# Protein content of CD31-enriched brain endothelial cells from young adult mice (1 to 380 of 7233)

Endothelial cells were isolated from whole mouse brains (olfactory bulb removed) by enzymatic dissociation, myelin and red-cell removal, and magnetic sorting with CD31 beads. The mice were 3 months old and had received an adeno-associated virus carrying either GFP alone or the small GTPase Arf6 together with GFP. Arf6 regulates endocytosis and membrane recycling, and its level falls in brain endothelium with age. Cells from both groups are considered together here to describe what these cells contain.

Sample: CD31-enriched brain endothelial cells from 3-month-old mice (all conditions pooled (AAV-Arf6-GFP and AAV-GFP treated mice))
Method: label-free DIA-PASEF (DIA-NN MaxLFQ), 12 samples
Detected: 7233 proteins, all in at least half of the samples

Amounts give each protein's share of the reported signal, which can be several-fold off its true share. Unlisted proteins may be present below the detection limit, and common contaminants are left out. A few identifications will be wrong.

| gene name | share (%) | found in |
| --- | --- | --- |
| H2bc7/H2bc14/H2bc3/… | 1.1 | 12/12 |
| Atp5f1b | 0.85 | 12/12 |
| Tuba4a | 0.79 | 12/12 |
| Actb/Actg1 | 0.74 | 12/12 |
| Hspa8 | 0.63 | 12/12 |
| Atp5f1a | 0.6 | 12/12 |
| Tuba1a | 0.59 | 12/12 |
| Ppia | 0.58 | 12/12 |
| Gapdh | 0.57 | 12/12 |
| Mdh2 | 0.56 | 12/12 |
| Vim | 0.54 | 12/12 |
| Atp1a1 | 0.5 | 12/12 |
| Cs | 0.48 | 12/12 |
| Slc2a1 | 0.47 | 12/12 |
| Ckb | 0.47 | 12/12 |
| Pgk1 | 0.46 | 12/12 |
| Eno1 | 0.43 | 12/12 |
| Tubb4b/Tubb5/Tubb2a/… | 0.42 | 12/12 |
| Ldhb | 0.4 | 12/12 |
| Aldh2 | 0.37 | 12/12 |
| Hspa5 | 0.35 | 12/12 |
| Pdia3 | 0.35 | 12/12 |
| H4c1 | 0.34 | 12/12 |
| Idh2 | 0.34 | 12/12 |
| Ldha | 0.32 | 12/12 |
| Cltc | 0.32 | 12/12 |
| Aco2 | 0.32 | 12/12 |
| Arf4/Arf1/Arf5/… | 0.3 | 12/12 |
| Ptma | 0.3 | 12/12 |
| Slc25a4 | 0.3 | 12/12 |
| Pkm | 0.29 | 12/12 |
| Hnrnpa2b1 | 0.29 | 12/12 |
| Hk1 | 0.28 | 12/12 |
| Mdh1 | 0.27 | 12/12 |
| Got2 | 0.27 | 12/12 |
| Slc25a5 | 0.27 | 12/12 |
| Hsp90aa1 | 0.27 | 12/12 |
| Hsp90b1 | 0.26 | 12/12 |
| Hsp90ab1 | 0.26 | 12/12 |
| Atp5mg | 0.26 | 12/12 |
| Slc25a3 | 0.26 | 12/12 |
| Ndufa4 | 0.24 | 12/12 |
| CON229 | 0.24 | 12/12 |
| Slc12a2 | 0.24 | 12/12 |
| H2ac4/H2ac6/H2ac7/… | 0.23 | 12/12 |
| Atp1b1 | 0.23 | 12/12 |
| Ephx1 | 0.22 | 12/12 |
| Tpi1 | 0.22 | 12/12 |
| Pebp1 | 0.22 | 12/12 |
| Atp5po | 0.21 | 12/12 |
| Vdac1 | 0.21 | 12/12 |
| Hspe1 | 0.21 | 12/12 |
| Atp5mf | 0.21 | 12/12 |
| Atp5me | 0.21 | 12/12 |
| TREMBL:Q1RMK2 | 0.2 | 12/12 |
| Tubb1/Tubb4b/Tubb5/… | 0.2 | 12/12 |
| Rps27a | 0.2 | 12/12 |
| Calr | 0.2 | 12/12 |
| SWISS-PROT:P34955 | 0.2 | 12/12 |
| Hbb-bs | 0.19 | 12/12 |
| Prdx1 | 0.19 | 12/12 |
| Mtco2 | 0.19 | 12/12 |
| Etfa | 0.18 | 12/12 |
| Hnrnpa3 | 0.18 | 12/12 |
| Prdx5 | 0.18 | 12/12 |
| Prdx2 | 0.18 | 12/12 |
| Acaa2 | 0.18 | 12/12 |
| Vdac2 | 0.18 | 12/12 |
| SWISS-PROT:P35908 | 0.18 | 12/12 |
| Cox4i1 | 0.17 | 12/12 |
| SWISS-PROT:P13645 | 0.17 | 12/12 |
| Ca2 | 0.17 | 12/12 |
| Vcp | 0.16 | 12/12 |
| TREMBL:Q0IIK2 | 0.16 | 12/12 |
| SWISS-PROT:P01966 | 0.16 | 12/12 |
| Dstn | 0.16 | 12/12 |
| Slc4a10 | 0.16 | 12/12 |
| Gpi | 0.16 | 12/12 |
| Hadha | 0.16 | 12/12 |
| Dbi | 0.15 | 12/12 |
| Eef2 | 0.15 | 12/12 |
| Hspd1 | 0.15 | 12/12 |
| Cycs | 0.15 | 12/12 |
| Prdx6 | 0.15 | 12/12 |
| Ctsd | 0.15 | 12/12 |
| Acadl | 0.15 | 12/12 |
| Rab35 | 0.14 | 12/12 |
| Psap | 0.14 | 12/12 |
| Tubb5 | 0.14 | 12/12 |
| Idh3a | 0.14 | 12/12 |
| Aldh6a1 | 0.14 | 12/12 |
| Gdi2 | 0.14 | 12/12 |
| Cox6c | 0.14 | 12/12 |
| Prdx3 | 0.14 | 12/12 |
| SWISS-PROT:Q3MHN5 | 0.14 | 12/12 |
| Prdx4 | 0.14 | 12/12 |
| Slc3a2 | 0.14 | 12/12 |
| Gstm1 | 0.14 | 12/12 |
| Atp4a/Atp1a3/Atp1a2/… | 0.13 | 12/12 |
| Vdac3 | 0.13 | 12/12 |
| Cox5b | 0.13 | 12/12 |
| Gnai2 | 0.13 | 12/12 |
| Tkt | 0.13 | 12/12 |
| Hadhb | 0.13 | 12/12 |
| Anxa5 | 0.13 | 12/12 |
| Pfn1 | 0.13 | 12/12 |
| Hnrnpk | 0.13 | 12/12 |
| Atp5pb | 0.13 | 12/12 |
| Glo1 | 0.13 | 12/12 |
| Cfl1 | 0.13 | 12/12 |
| Maoa | 0.13 | 12/12 |
| Ndufa13 | 0.13 | 12/12 |
| Cox6b1 | 0.12 | 12/12 |
| Canx | 0.12 | 12/12 |
| Ppib | 0.12 | 12/12 |
| Actbl2 | 0.12 | 12/12 |
| Sod1 | 0.12 | 12/12 |
| Uqcrh | 0.12 | 12/12 |
| P4hb | 0.12 | 12/12 |
| Dlst | 0.12 | 12/12 |
| CON242 | 0.12 | 12/12 |
| Bdh1 | 0.12 | 12/12 |
| Maob | 0.11 | 12/12 |
| Abat | 0.11 | 12/12 |
| Phb1 | 0.11 | 12/12 |
| Ezr | 0.11 | 12/12 |
| Etfb | 0.11 | 12/12 |
| Dld | 0.11 | 12/12 |
| Prxl2a | 0.11 | 12/12 |
| Cavin1 | 0.11 | 12/12 |
| Hnrnpu | 0.11 | 12/12 |
| Hba | 0.11 | 12/12 |
| Prph/Vim | 0.11 | 12/12 |
| Ttr | 0.11 | 12/12 |
| Nme2 | 0.11 | 12/12 |
| Vat1 | 0.11 | 12/12 |
| Ywhaz | 0.11 | 12/12 |
| CON223 | 0.11 | 12/12 |
| Mif | 0.11 | 12/12 |
| Hspa12b | 0.11 | 12/12 |
| Sucla2 | 0.1 | 12/12 |
| Ogdh | 0.1 | 12/12 |
| Eef1a1 | 0.1 | 12/12 |
| Rap1a/Rap1b | 0.1 | 12/12 |
| Crocc | 0.1 | 12/12 |
| Gpd2 | 0.1 | 12/12 |
| Abcb1a | 0.1 | 12/12 |
| Atp5f1c | 0.1 | 12/12 |
| Rps16 | 0.1 | 12/12 |
| Ndufs3 | 0.1 | 12/12 |
| Enpp2 | 0.1 | 12/12 |
| Acad8 | 0.1 | 12/12 |
| Myl6 | 0.1 | 12/12 |
| Phb2 | 0.1 | 12/12 |
| Park7 | 0.1 | 12/12 |
| Idh3g | 0.099 | 12/12 |
| SWISS-PROT:P02662 | 0.099 | 12/12 |
| Hspa9 | 0.098 | 12/12 |
| Dpysl2 | 0.098 | 12/12 |
| Cyc1 | 0.098 | 12/12 |
| SWISS-PROT:Q9TTE1 | 0.098 | 12/12 |
| Tubb2a/Tubb2b | 0.098 | 12/12 |
| Pdxk | 0.098 | 12/12 |
| Sdhb | 0.097 | 12/12 |
| Vcl | 0.097 | 12/12 |
| Glud1 | 0.097 | 12/12 |
| Ran | 0.097 | 12/12 |
| Hmgb1 | 0.097 | 12/12 |
| Pdhb | 0.096 | 12/12 |
| Uqcrc2 | 0.094 | 12/12 |
| Pdha1 | 0.094 | 12/12 |
| Arf1/Arf2 | 0.094 | 12/12 |
| Cox5a | 0.093 | 12/12 |
| Rab10 | 0.092 | 12/12 |
| SWISS-PROT:P08727 | 0.091 | 12/12 |
| Oscp1 | 0.091 | 12/12 |
| Sptan1 | 0.09 | 12/12 |
| Rab11b/Rab11a | 0.09 | 12/12 |
| Pafah1b2 | 0.089 | 12/12 |
| Hprt1 | 0.089 | 12/12 |
| Sdha | 0.089 | 12/12 |
| Gsta4 | 0.089 | 12/12 |
| Taldo1 | 0.088 | 12/12 |
| Itgb1 | 0.088 | 12/12 |
| Fkbp2 | 0.087 | 12/12 |
| Hspb1 | 0.087 | 12/12 |
| Msn | 0.087 | 12/12 |
| Krt8 | 0.087 | 12/12 |
| Atp5pd | 0.087 | 12/12 |
| H1-0 | 0.086 | 12/12 |
| Rps8 | 0.086 | 12/12 |
| Myh9 | 0.086 | 12/12 |
| Rps10 | 0.084 | 12/12 |
| Cyb5r3 | 0.083 | 12/12 |
| SWISS-PROT:Q28065 | 0.083 | 12/12 |
| S100b | 0.083 | 12/12 |
| Abcb1b/Abcb1a | 0.082 | 12/12 |
| Sod2 | 0.082 | 12/12 |
| Stip1 | 0.081 | 12/12 |
| Cnp | 0.081 | 12/12 |
| Itga1 | 0.081 | 12/12 |
| Hnrnpa1 | 0.081 | 12/12 |
| Vat1l | 0.079 | 12/12 |
| Lmna | 0.079 | 12/12 |
| Cdc42 | 0.078 | 12/12 |
| Ctsb | 0.078 | 12/12 |
| Timm13 | 0.078 | 12/12 |
| SWISS-PROT:P15497 | 0.078 | 12/12 |
| Ywhae | 0.078 | 12/12 |
| Gbp9 | 0.078 | 12/12 |
| Tgm2 | 0.078 | 12/12 |
| Ahnak | 0.077 | 12/12 |
| Wdr1 | 0.077 | 12/12 |
| Ddost | 0.077 | 12/12 |
| Pgam2/Pgam1 | 0.077 | 12/12 |
| SWISS-PROT:Q3SZ57 | 0.077 | 11/12 |
| Cav1 | 0.076 | 12/12 |
| Slc4a7 | 0.076 | 12/12 |
| Ndufb10 | 0.076 | 12/12 |
| Hint1 | 0.076 | 12/12 |
| H1-4 | 0.075 | 12/12 |
| Pdia4 | 0.075 | 12/12 |
| Arf6 | 0.075 | 12/12 |
| Gstp1 | 0.074 | 12/12 |
| Serpinh1 | 0.073 | 12/12 |
| Rps20 | 0.073 | 12/12 |
| Pura | 0.073 | 12/12 |
| Eif5a | 0.073 | 12/12 |
| TREMBL:A2I7N1 | 0.072 | 12/12 |
| Slc25a12 | 0.072 | 12/12 |
| Pcca | 0.071 | 12/12 |
| Ktn1 | 0.071 | 12/12 |
| Sptbn1 | 0.07 | 12/12 |
| Ap2m1 | 0.07 | 12/12 |
| Aldoa | 0.07 | 12/12 |
| Ptms | 0.07 | 11/12 |
| Rplp2 | 0.07 | 12/12 |
| Ndufb5 | 0.069 | 12/12 |
| Arhgdia | 0.069 | 12/12 |
| Hnrnpab | 0.068 | 12/12 |
| Suclg1 | 0.068 | 12/12 |
| Tmed10 | 0.068 | 12/12 |
| Aldh7a1 | 0.068 | 12/12 |
| Ndufa10 | 0.068 | 12/12 |
| Flna | 0.068 | 12/12 |
| TREMBL:Q1RMN8 | 0.067 | 12/12 |
| Pgrmc1 | 0.067 | 12/12 |
| Got1 | 0.067 | 12/12 |
| Txn | 0.067 | 12/12 |
| Rpl23a | 0.067 | 12/12 |
| Ganab | 0.067 | 12/12 |
| Pccb | 0.067 | 12/12 |
| Slc25a13 | 0.066 | 12/12 |
| CON245 | 0.066 | 12/12 |
| Crip2 | 0.066 | 12/12 |
| Anxa3 | 0.066 | 12/12 |
| Arpc4 | 0.066 | 12/12 |
| Rpn1 | 0.066 | 12/12 |
| Srsf3 | 0.065 | 12/12 |
| Rab6a/Rab6b | 0.065 | 12/12 |
| Ncl | 0.065 | 12/12 |
| Ssr1 | 0.064 | 12/12 |
| Atp2a2 | 0.064 | 12/12 |
| Ahcy | 0.063 | 12/12 |
| Ctnnd1 | 0.063 | 12/12 |
| Cavin2 | 0.063 | 12/12 |
| Acat1 | 0.063 | 12/12 |
| Atp1b3 | 0.063 | 12/12 |
| Pgk2/Pgk1 | 0.063 | 12/12 |
| Bcam | 0.062 | 12/12 |
| Ndufv2 | 0.062 | 12/12 |
| Bsg | 0.062 | 12/12 |
| Rps3 | 0.062 | 12/12 |
| Eci1 | 0.062 | 12/12 |
| Rab1b | 0.062 | 12/12 |
| Vasp | 0.062 | 12/12 |
| Rps7 | 0.062 | 12/12 |
| Pdia6 | 0.062 | 12/12 |
| H2ax/H2ac21 | 0.061 | 12/12 |
| Ndufs1 | 0.061 | 12/12 |
| Cisd1 | 0.061 | 12/12 |
| Eef1a2 | 0.061 | 12/12 |
| Gnas | 0.061 | 12/12 |
| Sorbs2 | 0.061 | 12/12 |
| Hsd17b11 | 0.061 | 12/12 |
| Uqcrc1 | 0.061 | 12/12 |
| Tagln2 | 0.06 | 12/12 |
| Clic6 | 0.06 | 12/12 |
| Tmpo | 0.06 | 12/12 |
| Rtn3 | 0.06 | 12/12 |
| Ndufa8 | 0.06 | 12/12 |
| S100a9 | 0.06 | 12/12 |
| Cab39l | 0.06 | 12/12 |
| Rpl4 | 0.059 | 12/12 |
| Slc4a2 | 0.059 | 12/12 |
| Ndufs7 | 0.059 | 12/12 |
| Ptbp1 | 0.059 | 12/12 |
| Idh1 | 0.059 | 12/12 |
| Pc | 0.059 | 12/12 |
| Ca4 | 0.059 | 12/12 |
| TREMBL:Q32PI4 | 0.059 | 12/12 |
| Uqcrb | 0.058 | 12/12 |
| Hnrnpm | 0.058 | 12/12 |
| Mtarc2 | 0.058 | 12/12 |
| Ndufa5 | 0.058 | 12/12 |
| Tufm | 0.058 | 12/12 |
| Rpl12 | 0.058 | 12/12 |
| Tpm3 | 0.057 | 12/12 |
| Pcbp1 | 0.057 | 12/12 |
| Sfpq | 0.057 | 12/12 |
| Atp1a3 | 0.057 | 12/12 |
| Snrpd3 | 0.057 | 12/12 |
| Pls3 | 0.057 | 12/12 |
| Acadm | 0.057 | 12/12 |
| Oxct1 | 0.057 | 12/12 |
| Tln1 | 0.056 | 12/12 |
| Rpl6 | 0.056 | 12/12 |
| SWISS-PROT:Q3Y5Z3 | 0.056 | 12/12 |
| Rps12 | 0.056 | 12/12 |
| Flnb | 0.056 | 12/12 |
| Lmnb1 | 0.056 | 12/12 |
| Atp2b2 | 0.056 | 12/12 |
| Ndufc2 | 0.055 | 12/12 |
| Rsu1 | 0.055 | 12/12 |
| Rac3/Rac1/Rac2 | 0.055 | 12/12 |
| Sri | 0.055 | 12/12 |
| Psme1 | 0.055 | 12/12 |
| Gatd3 | 0.054 | 12/12 |
| Bphl | 0.054 | 12/12 |
| Map4 | 0.054 | 12/12 |
| Hspa2 | 0.054 | 12/12 |
| SWISS-PROT:P02668 | 0.053 | 12/12 |
| TREMBL:Q2KIF2 | 0.053 | 12/12 |
| Rbp1 | 0.053 | 12/12 |
| Gdi1 | 0.053 | 12/12 |
| Septin2 | 0.053 | 12/12 |
| Acot13 | 0.053 | 12/12 |
| Slc25a11 | 0.053 | 12/12 |
| Isyna1 | 0.053 | 12/12 |
| Slc7a5 | 0.053 | 12/12 |
| Rpl7 | 0.052 | 12/12 |
| Aifm1 | 0.052 | 12/12 |
| Dlat | 0.052 | 12/12 |
| Erp29 | 0.052 | 12/12 |
| Tubb4a | 0.052 | 12/12 |
| Esam | 0.052 | 12/12 |
| Rpl17 | 0.052 | 12/12 |
| Phgdh | 0.052 | 12/12 |
| Slc38a3 | 0.052 | 12/12 |
| Rps3a | 0.051 | 12/12 |
| Rbbp4/Rbbp7 | 0.051 | 12/12 |
| Akr1a1 | 0.051 | 12/12 |
| Trap1 | 0.051 | 12/12 |
| Slc6a6 | 0.05 | 12/12 |
| Cpt2 | 0.05 | 12/12 |
| Hsd17b12 | 0.05 | 12/12 |
| Asah1 | 0.05 | 12/12 |
| Rpsa | 0.049 | 12/12 |
| Cap1 | 0.049 | 12/12 |
| Rps19 | 0.049 | 12/12 |
| Septin9 | 0.049 | 12/12 |
| Hadh | 0.049 | 12/12 |
| Rab7a | 0.048 | 12/12 |
| Actn4 | 0.048 | 12/12 |
| Acsl6 | 0.048 | 12/12 |
| Letm1 | 0.048 | 12/12 |
| Ywhab | 0.048 | 12/12 |
| Dync1h1 | 0.048 | 12/12 |
| Eef1g | 0.048 | 12/12 |
| Rplp0 | 0.048 | 12/12 |
| Ndufb3 | 0.048 | 12/12 |
| Cpt1a | 0.048 | 12/12 |
| Atp6v0d1 | 0.048 | 12/12 |
| Ndufs8 | 0.048 | 12/12 |
| Erlin2 | 0.048 | 12/12 |
| Ckmt1 | 0.048 | 12/12 |
| Pdlim5 | 0.048 | 12/12 |
| Rac1 | 0.048 | 12/12 |
| Ahcyl2/Ahcyl1 | 0.048 | 12/12 |
| Hint2 | 0.047 | 12/12 |

The glucose transporter Slc2a1 (GLUT1), a hallmark of blood–brain barrier endothelium, ranks high alongside mitochondrial, glycolytic and cytoskeletal proteins. Values are each protein's share of the total measured signal, not absolute amounts.